## Equus caballus HOOK3 – Hook microtubule tethering protein 3

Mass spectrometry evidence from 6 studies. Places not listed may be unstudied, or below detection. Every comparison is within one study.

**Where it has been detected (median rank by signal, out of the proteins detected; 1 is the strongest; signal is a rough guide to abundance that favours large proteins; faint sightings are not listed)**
• myofibroblasts	no. 550 of 3200 (1 study)
• left ventricle	no. 1200 of 3600 (2 studies, 780 to 1700)
• right atrium	no. 1300 of 3900 (2 studies, 830 to 1800)
• right ventricle	no. 1700 of 4600 (1 study)
• left atrium	no. 1500 of 3100 (3 studies, 840 to 1700)
• superficial digital flexor tendon	no. 2000 of 4600 (1 study)
• articular cartilage	no. 1800 of 3000 (1 study)
• deep digital flexor tendon	no. 2100 of 3900 (1 study)
• common digital extensor tendon	no. 2100 of 3800 (1 study)